CRYL1 (Crystallin lambda 1) in Equus caballus [F7B232]

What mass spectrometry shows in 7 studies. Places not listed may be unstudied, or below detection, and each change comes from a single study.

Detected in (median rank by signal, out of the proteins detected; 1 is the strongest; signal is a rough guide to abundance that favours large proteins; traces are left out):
- articular cartilage; no. 200 of 3000 (1 study)
- left ventricle; no. 750 of 3600 (2 studies, 450 to 1100)
- yolk sac fluid; no. 340 of 660 (1 study)
- left atrium; no. 800 of 3100 (3 studies, 470 to 1400)
- endometrium; no. 700 of 2000 (1 study)
- right atrium; no. 1200 of 3900 (2 studies, 690 to 1600)
- superficial digital flexor tendon; no. 1300 of 4600 (1 study)
- deep digital flexor tendon; no. 1200 of 3900 (1 study)
- right ventricle; no. 1400 of 4600 (1 study)
- common digital extensor tendon; no. 1400 of 3800 (1 study)